== macA, Macrolide export protein MacA in Escherichia coli ==

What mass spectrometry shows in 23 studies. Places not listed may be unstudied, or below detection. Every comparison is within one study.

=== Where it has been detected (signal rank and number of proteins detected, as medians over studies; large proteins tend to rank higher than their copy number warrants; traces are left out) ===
cultured cells (Escherichia coli with Escherichia virus T7) — #1200 of 2700 (1 study)
cultured cells — #1100 of 2100 (18 studies, middle half 880 to 1400)

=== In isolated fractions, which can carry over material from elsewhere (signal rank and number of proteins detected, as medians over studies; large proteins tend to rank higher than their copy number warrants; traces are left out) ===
cultured cells, membrane vesicles, gradient fraction 6 — #260 of 2000 (1 study)
cultured cells, membrane vesicles, gradient fraction 5 — #270 of 2000 (1 study)
cultured cells, membrane vesicles, gradient fraction 4 — #280 of 2000 (1 study)
cultured cells, membrane vesicles, gradient fraction 7 — #290 of 2000 (1 study)
cultured cells, membrane vesicles, gradient fraction 3 — #320 of 1600 (1 study)
cultured cells, membrane vesicles — #330 of 1500 (1 study)
cultured cells, membrane vesicles, gradient fraction 8 — #370 of 2000 (1 study)
cultured cells, membrane vesicles, gradient fraction 11 — #370 of 1900 (1 study)
cultured cells, membranes — #350 of 1600 (2 studies, 340 to 360)

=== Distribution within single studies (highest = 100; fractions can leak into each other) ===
fractions of cultured cells: membrane vesicles, gradient fraction 4 100, membrane vesicles, gradient fraction 5 95, membrane vesicles, gradient fraction 6 89, membrane vesicles, gradient fraction 7 84, down to membrane vesicles, gradient fraction 2 51
fractions of cultured cells: Tris/SDS-soluble fraction 100, Tris/Triton X-100-soluble fraction 8

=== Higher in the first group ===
sdsR deletion vs wild type, in Escherichia coli K-12 MG1655 cells grown in Gutnick minimal medium and nitrogen-starved for 24 h: 1.8x (n=3)
hfq deletion vs wild type, in Escherichia coli K-12 MG1655 cells grown in Gutnick minimal medium and nitrogen-starved for 24 h: 1.5x (n=3)
evolved K4Me2 vs K4e parental strain, in engineered formatotrophic Escherichia coli K4 strains: 2.6x (n=3)

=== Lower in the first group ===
lon E240K suppressor vs rnpA49 parent, both at 30 C, in Escherichia coli K-12 MG1655 cultures: 1.3x (n=2)
lon E240K suppressor vs rnpA49 parent, both at 40 C, in Escherichia coli K-12 MG1655 cultures: 1.4x (n=2)
5x rnpA49 amplification vs rnpA49 parent, both at 30 C, in Escherichia coli K-12 MG1655 cultures: 1.3x (n=2)
5x rnpA49 amplification vs rnpA49 parent, both at 40 C, in Escherichia coli K-12 MG1655 cultures: 1.8x (n=2)

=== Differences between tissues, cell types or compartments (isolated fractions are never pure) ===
Tris/SDS-soluble fraction vs Tris-soluble fraction, in Escherichia coli K-12 MG1655 cells grown in LB to early stationary phase: quantified only in SDS-soluble (n=3)